TG 12:0_14:1_16:1

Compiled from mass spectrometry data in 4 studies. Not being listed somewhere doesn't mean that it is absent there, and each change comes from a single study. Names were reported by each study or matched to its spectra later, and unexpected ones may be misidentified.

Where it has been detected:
• Angus cells (Canis lupus familiaris) — 1 study
• CMT27 cells (Canis lupus familiaris) — 1 study
• OSA8 cells (Canis lupus familiaris) — 1 study
• head (Drosophila melanogaster) — 1 study
• white adipose tissue (Homo sapiens) — 1 study
• ear skin (Mus musculus) — 1 study